# LOC682489, Rattus norvegicus

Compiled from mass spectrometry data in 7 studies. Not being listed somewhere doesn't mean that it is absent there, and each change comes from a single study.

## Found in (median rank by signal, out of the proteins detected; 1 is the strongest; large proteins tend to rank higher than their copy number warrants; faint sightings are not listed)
nucleus accumbens [#1400 of 4600 (1 study)]
neocortex [#1700 of 3300 (1 study)]
hippocampus [#2200 of 4600 (4 studies, 240 to 2800)]
cortical neurons [#2500 of 4700 (1 study)]
medial amygdala [#2600 of 4500 (1 study)]
medial prefrontal cortex [#2800 of 4500 (1 study)]

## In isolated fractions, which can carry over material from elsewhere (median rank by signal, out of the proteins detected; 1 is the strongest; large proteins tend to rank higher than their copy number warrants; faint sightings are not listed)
brain, synaptic vesicles [#310 of 3200 (1 study)]